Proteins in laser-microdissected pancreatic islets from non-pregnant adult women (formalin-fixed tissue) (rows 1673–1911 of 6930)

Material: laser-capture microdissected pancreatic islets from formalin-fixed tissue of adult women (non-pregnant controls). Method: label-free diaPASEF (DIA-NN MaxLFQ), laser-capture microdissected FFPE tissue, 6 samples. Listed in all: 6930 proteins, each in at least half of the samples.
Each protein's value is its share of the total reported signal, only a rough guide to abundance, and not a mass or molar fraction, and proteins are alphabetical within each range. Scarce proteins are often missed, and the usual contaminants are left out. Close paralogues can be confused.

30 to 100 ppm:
gene	protein_id	protein_name
AASDHPPT	Q9NRN7	L-aminoadipate-semialdehyde dehydrogenase-phosphopantetheinyl transferase
ABCE1	P61221	ATP-binding cassette sub-family E member 1
ABCF1	Q8NE71	ATP-binding cassette sub-family F member 1
ABHD12	Q8N2K0	Lysophosphatidylserine lipase ABHD12
ACBD3	Q9H3P7	Golgi resident protein GCP60
ACYP2	P14621	Acylphosphatase-2
AGAP3	Q96P47	Arf-GAP with GTPase, ANK repeat and PH domain-containing protein 3
AGL	P35573	Glycogen debranching enzyme
AGPAT1	Q99943	1-acyl-sn-glycerol-3-phosphate acyltransferase alpha
ALDH16A1	Q8IZ83	Aldehyde dehydrogenase family 16 member A1
ALDH3A2	P51648	Aldehyde dehydrogenase family 3 member A2
ALDH4A1	P30038	Delta-1-pyrroline-5-carboxylate dehydrogenase, mitochondrial
ALDOC	P09972	Fructose-bisphosphate aldolase C
ALMS1	Q8TCU4	Centrosome-associated protein ALMS1
ANKFY1	Q9P2R3	Rabankyrin-5
ANPEP	P15144	Aminopeptidase N
ARVCF	O00192	Splicing regulator ARVCF
ASCC2	Q9H1I8	Activating signal cointegrator 1 complex subunit 2
ATG3	Q9NT62	Ubiquitin-like-conjugating enzyme ATG3
ATP5MK	Q96IX5	ATP synthase F(0) complex subunit k, mitochondrial
BACC1	Q8IXM2	BPTF-associated chromatin complex component 1
BDH1	Q02338	D-beta-hydroxybutyrate dehydrogenase, mitochondrial
BOLA2	Q9H3K6	BolA-like protein 2
BPHL	Q86WA6	Serine hydrolase BPHL
CA2	P00918	Carbonic anhydrase 2
CACNA2D2	Q9NY47	Voltage-dependent calcium channel subunit alpha-2/delta-2
CALB1	P05937	Calbindin
CAPG	P40121	Macrophage-capping protein
CAPS	Q13938	Calcyphosin
CARS1	P49589	Cysteine--tRNA ligase, cytoplasmic
CAVIN2	O95810	Caveolae-associated protein 2
CBR4	Q8N4T8	3-oxoacyl-[acyl-carrier-protein] reductase
CCDC6	Q16204	Coiled-coil domain-containing protein 6
CDC5L	Q99459	Cell division cycle 5-like protein
CDIPT	O14735	CDP-diacylglycerol--inositol 3-phosphatidyltransferase
CELF1	Q92879	CUGBP Elav-like family member 1
CERS2	Q96G23	Ceramide synthase 2
CHMP4B	Q9H444	Charged multivesicular body protein 4b
CLCC1	Q96S66	Chloride channel CLIC-like protein 1
CLIC4	Q9Y696	Chloride intracellular channel protein 4
COMMD9	Q9P000	COMM domain-containing protein 9
COPG2	Q9UBF2	Coatomer subunit gamma-2
COPS8	Q99627	COP9 signalosome complex subunit 8
COPZ1	P61923	Coatomer subunit zeta-1
CPLX2	Q6PUV4	Complexin-2
CPT1A	P50416	Carnitine O-palmitoyltransferase 1, liver isoform
CRK	P46108	Adapter molecule crk
CSDE1	O75534	Cold shock domain-containing protein E1
CSK	P41240	Tyrosine-protein kinase CSK
CYSTM1	Q9H1C7	Cysteine-rich and transmembrane domain-containing protein 1
CZIB	Q9NWV4	CXXC motif containing zinc binding protein
DARS2	Q6PI48	Aspartate--tRNA ligase, mitochondrial
DAZAP1	Q96EP5	DAZ-associated protein 1
DCAKD	Q8WVC6	Dephospho-CoA kinase domain-containing protein
DCTN4	Q9UJW0	Dynactin subunit 4
DDX42	Q86XP3	ATP-dependent RNA helicase DDX42
DDX46	Q7L014	Probable ATP-dependent RNA helicase DDX46
DENND4A	Q7Z401	C-myc promoter-binding protein
DLG1	Q12959	Disks large homolog 1
DNPH1	O43598	5-hydroxymethyl-dUMP N-hydrolase
DPT	Q07507	Dermatopontin
DRG1	Q9Y295	Developmentally-regulated GTP-binding protein 1
DRG2	P55039	Developmentally-regulated GTP-binding protein 2
DYNC1LI1	Q9Y6G9	Cytoplasmic dynein 1 light intermediate chain 1
DYNC1LI2	O43237	Cytoplasmic dynein 1 light intermediate chain 2
ECPAS	Q5VYK3	Proteasome adapter and scaffold protein ECM29
EDF1	O60869	Endothelial differentiation-related factor 1
EIF2B1	Q14232	Translation initiation factor eIF2B subunit alpha
ENDOD1	O94919	Endonuclease domain-containing 1 protein
ERH	P84090	Enhancer of rudimentary homolog
ERLIN2	O94905	Erlin-2
EXOC3	O60645	Exocyst complex component 3
FAM98A	Q8NCA5	Protein FAM98A
FBP1	P09467	Fructose-1,6-bisphosphatase 1
FNTA	P49354	Protein farnesyltransferase/geranylgeranyltransferase type-1 subunit alpha
GATD1	Q8NB37	Glutamine amidotransferase-like class 1 domain-containing protein 1
GBA1	P04062	Lysosomal acid glucosylceramidase
GBF1	Q92538	Golgi-specific brefeldin A-resistance guanine nucleotide exchange factor 1
GCLC	P48506	Glutamate--cysteine ligase catalytic subunit
GNA13	Q14344	Guanine nucleotide-binding protein subunit alpha-13
GNAQ	P50148	Guanine nucleotide-binding protein G(q) subunit alpha
GOLM2	Q6P4E1	Protein GOLM2
GORASP2	Q9H8Y8	Golgi reassembly-stacking protein 2
GPS1	Q13098	COP9 signalosome complex subunit 1
GRK2	P25098	Beta-adrenergic receptor kinase 1
GSPT1	P15170	Eukaryotic peptide chain release factor GTP-binding subunit ERF3A
HCFC1	P51610	Host cell factor 1
HMGB2	P26583	High mobility group protein B2
HSD3B1	P14060	3 beta-hydroxysteroid dehydrogenase/Delta 5-->4-isomerase type 1
HSPA13	P48723	Heat shock 70 kDa protein 13
HSPBP1	Q9NZL4	Hsp70-binding protein 1
IFT27	Q9BW83	Intraflagellar transport protein 27 homolog
ILVBL	A1L0T0	2-hydroxyacyl-CoA lyase 2
IRGQ	Q8WZA9	Immunity-related GTPase family Q protein
KLC1	Q07866	Kinesin light chain 1
LAMA4	Q16363	Laminin subunit alpha-4
LGALS4	P56470	Galectin-4
LMF2	Q9BU23	Lipase maturation factor 2
LNPEP	Q9UIQ6	Leucyl-cystinyl aminopeptidase
LNPK	Q9C0E8	Endoplasmic reticulum junction formation protein lunapark
LOXL4	Q96JB6	Lysyl oxidase homolog 4
LPCAT3	Q6P1A2	Lysophospholipid acyltransferase 5
LSM1	O15116	U6 snRNA-associated Sm-like protein LSm1
LSS	P48449	Lanosterol synthase
MACF1	Q9UPN3	Microtubule-actin cross-linking factor 1, isoforms 1/2/3/4/5
MAP1LC3B2/MAP1LC3B	A6NCE7	Microtubule-associated protein 1 light chain 3 beta 2
MAP7	Q14244	Ensconsin
MCEE	Q96PE7	Methylmalonyl-CoA epimerase, mitochondrial
MFSD10	Q14728	Major facilitator superfamily domain-containing protein 10
MIA3	Q5JRA6	Transport and Golgi organization protein 1 homolog
MINDY1	Q8N5J2	Ubiquitin carboxyl-terminal hydrolase MINDY-1
MMUT	P22033	Methylmalonyl-CoA mutase, mitochondrial
MON2	Q7Z3U7	Protein MON2 homolog
MRPL38	Q96DV4	Large ribosomal subunit protein mL38
MRPL40	Q9NQ50	Large ribosomal subunit protein mL40
MRPL46	Q9H2W6	Large ribosomal subunit protein mL46
MRPL57	Q9BQC6	Large ribosomal subunit protein mL63
MRPL58	Q14197	Large ribosomal subunit protein mL62
MSI2	Q96DH6	RNA-binding protein Musashi homolog 2
NDUFA2	O43678	NADH dehydrogenase [ubiquinone] 1 alpha subcomplex subunit 2
NDUFA7	O95182	NADH dehydrogenase [ubiquinone] 1 alpha subcomplex subunit 7
NDUFB1	O75438	NADH dehydrogenase [ubiquinone] 1 beta subcomplex subunit 1
NDUFB2	O95178	NADH dehydrogenase [ubiquinone] 1 beta subcomplex subunit 2, mitochondrial
NDUFB3	O43676	NADH dehydrogenase [ubiquinone] 1 beta subcomplex subunit 3
NFIC	P08651	Nuclear factor 1 C-type
NHLRC2	Q8NBF2	NHL repeat-containing protein 2
NOL3	O60936	Nucleolar protein 3
NOLC1	Q14978	Nucleolar and coiled-body phosphoprotein 1
NPY	P01303	Pro-neuropeptide Y
NSFL1C	Q9UNZ2	NSFL1 cofactor p47
NUDT19	A8MXV4	Acyl-coenzyme A diphosphatase NUDT19
NUDT3	O95989	Diphosphoinositol polyphosphate phosphohydrolase 1
NUDT5	Q9UKK9	ADP-sugar pyrophosphatase
NUP155	O75694	Nuclear pore complex protein Nup155
OCRL	Q01968	Inositol polyphosphate 5-phosphatase OCRL
OLFM4	Q6UX06	Olfactomedin-4
OPA1	O60313	Dynamin-like GTPase OPA1, mitochondrial
PACS1	Q6VY07	Phosphofurin acidic cluster sorting protein 1
PANK4	Q9NVE7	4'-phosphopantetheine phosphatase
PARVA	Q9NVD7	Alpha-parvin
PC	P11498	Pyruvate carboxylase, mitochondrial
PFDN1	O60925	Prefoldin subunit 1
PFKP	Q01813	ATP-dependent 6-phosphofructokinase, platelet type
PHPT1	Q9NRX4	14 kDa phosphohistidine phosphatase
PLS3	P13797	Plastin-3
PNPT1	Q8TCS8	Polyribonucleotide nucleotidyltransferase 1, mitochondrial
PODXL	O00592	Podocalyxin
POLR1C	O15160	DNA-directed RNA polymerases I and III subunit RPAC1
PPCS	Q9HAB8	Phosphopantothenate--cysteine ligase
PPIL1	Q9Y3C6	Peptidyl-prolyl cis-trans isomerase-like 1
PPP6C	O00743	Serine/threonine-protein phosphatase 6 catalytic subunit
PREP	P48147	Prolyl endopeptidase
PRKAR2B	P31323	cAMP-dependent protein kinase type II-beta regulatory subunit
PRPF40A	O75400	Pre-mRNA-processing factor 40 homolog A
PRUNE1	Q86TP1	Exopolyphosphatase PRUNE1
PRXL2A	Q9BRX8	Peroxiredoxin-like 2A
PSMD4	P55036	26S proteasome non-ATPase regulatory subunit 4
PSMF1	Q92530	Proteasome inhibitor PI31 subunit
PTCD3	Q96EY7	Small ribosomal subunit protein mS39
PTEN	P60484	Phosphatidylinositol 3,4,5-trisphosphate 3-phosphatase and dual-specificity protein phosphatase PTEN
PTGES3	Q15185	Prostaglandin E synthase 3
PTGR1	Q14914	Prostaglandin reductase 1
PTK2	Q05397	Focal adhesion kinase 1
RABGGTA	Q92696	Geranylgeranyl transferase type-2 subunit alpha
RAD23A	P54725	UV excision repair protein RAD23 homolog A
RBBP9	O75884	Serine hydrolase RBBP9
RBM47	A0AV96	RNA-binding protein 47
RCC1	P18754	Regulator of chromosome condensation
RER1	O15258	Protein RER1
RHOT2	Q8IXI1	Mitochondrial Rho GTPase 2
RIC8A	Q9NPQ8	Chaperone Ric-8A
ROCK2	O75116	Rho-associated protein kinase 2
RPA2	P15927	Replication protein A 32 kDa subunit
RPS17	P08708	Small ribosomal subunit protein eS17
RRAS	P10301	Ras-related protein R-Ras
RSU1	Q15404	Ras suppressor protein 1
S100A11	P31949	Protein S100-A11
SARS2	Q9NP81	Serine--tRNA ligase, mitochondrial
SCAMP3	O14828	Secretory carrier-associated membrane protein 3
SCO1	O75880	Protein SCO1 homolog, mitochondrial
SCRN2	Q96FV2	Secernin-2
SEC24A	O95486	Protein transport protein Sec24A
SEPTIN3	Q9UH03	Neuronal-specific septin-3
SEPTIN9	Q9UHD8	Septin-9
SF3A3	Q12874	Splicing factor 3A subunit 3
SH3BGRL2	Q9UJC5	SH3 domain-binding glutamic acid-rich-like protein 2
SH3GLB1	Q9Y371	Endophilin-B1
SHTN1	A0MZ66	Shootin-1
SIL1	Q9H173	Nucleotide exchange factor SIL1
SLC35A4	L0R6Q1	SLC35A4 upstream open reading frame protein
SLC35E2B	P0CK96	Solute carrier family 35 member E2B
SMARCA5	O60264	SWI/SNF-related matrix-associated actin-dependent regulator of chromatin subfamily A member 5
SNW1	Q13573	SNW domain-containing protein 1
SNX27	Q96L92	Sorting nexin-27
SORL1	Q92673	Sortilin-related receptor
SPINT2	O43291	Kunitz-type protease inhibitor 2
SRSF11	Q05519	Serine/arginine-rich splicing factor 11
STAT1	P42224	Signal transducer and activator of transcription 1-alpha/beta
STX3	Q13277	Syntaxin-3
STX7	O15400	Syntaxin-7
SYNJ2BP	P57105	Synaptojanin-2-binding protein
TAGLN	Q01995	Transgelin
TBC1D24	Q9ULP9	TBC1 domain family member 24
TBC1D4	O60343	TBC1 domain family member 4
TES	Q9UGI8	Testin
TGFBI	Q15582	Transforming growth factor-beta-induced protein ig-h3
THRAP3	Q9Y2W1	Thyroid hormone receptor-associated protein 3
TIMM13	Q9Y5L4	Mitochondrial import inner membrane translocase subunit Tim13
TIMM50	Q3ZCQ8	Mitochondrial import inner membrane translocase subunit TIM50
TJP2	Q9UDY2	Tight junction protein 2
TMED1	Q13445	Transmembrane emp24 domain-containing protein 1
TMED2	Q15363	Transmembrane emp24 domain-containing protein 2
TMEM126A	Q9H061	Transmembrane protein 126A
TOM1L1	O75674	TOM1-like protein 1
TOMM34	Q15785	Mitochondrial import receptor subunit TOM34
TOP1	P11387	DNA topoisomerase 1
TP53I3	Q53FA7	Quinone oxidoreductase PIG3
TPPP	O94811	Tubulin polymerization-promoting protein
TRAPPC1	Q9Y5R8	Trafficking protein particle complex subunit 1
TRAPPC4	Q9Y296	Trafficking protein particle complex subunit 4
TRAPPC5	Q8IUR0	Trafficking protein particle complex subunit 5
TSG101	Q99816	Tumor susceptibility gene 101 protein
TSNAX	Q99598	Translin-associated protein X
TSPAN3	O60637	Tetraspanin-3
TTC1	Q99614	Tetratricopeptide repeat protein 1
UBA3	Q8TBC4	NEDD8-activating enzyme E1 catalytic subunit
UBA5	Q9GZZ9	Ubiquitin-like modifier-activating enzyme 5
UBR4	Q5T4S7	E3 ubiquitin-protein ligase UBR4
UBXN4	Q92575	UBX domain-containing protein 4
UBXN6	Q9BZV1	UBX domain-containing protein 6
UNC119B	A6NIH7	Protein unc-119 homolog B
UNC45A	Q9H3U1	Protein unc-45 homolog A
VPS18	Q9P253	Vacuolar protein sorting-associated protein 18 homolog
VTN	P04004	Vitronectin
WDR82	Q6UXN9	WD repeat-containing protein 82
YBX1	P67809	Y-box-binding protein 1
YTHDC1	Q96MU7	YTH domain-containing protein 1
ZC3HAV1	Q7Z2W4	Zinc finger CCCH-type antiviral protein 1
ZMPSTE24	O75844	CAAX prenyl protease 1 homolog